## TAF1 (Transcription initiation factor TFIID subunit 1) in Arabidopsis thaliana

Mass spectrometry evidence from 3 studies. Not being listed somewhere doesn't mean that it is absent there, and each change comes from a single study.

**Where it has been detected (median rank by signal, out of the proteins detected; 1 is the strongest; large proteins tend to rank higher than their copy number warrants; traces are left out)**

embryo; rank 420 of 1900 (1 study)

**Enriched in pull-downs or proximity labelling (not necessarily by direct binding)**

histone H2B-TurboID pull-down vs nuclear TurboID-YFP control — biotin-labelled streptavidin pull-downs from transgenic Arabidopsis thaliana seedlings expressing nuclear TurboID-YFP — 2.6x (n=3)
AP1 pull-down vs YFP alone — GFP-trap pull-downs from nuclei of Arabidopsis thaliana shoot tissue — 6.7x (n=3)
CHR4 pull-down vs YFP alone — GFP-trap pull-downs from nuclei of Arabidopsis thaliana shoot tissue — 29x (n=3)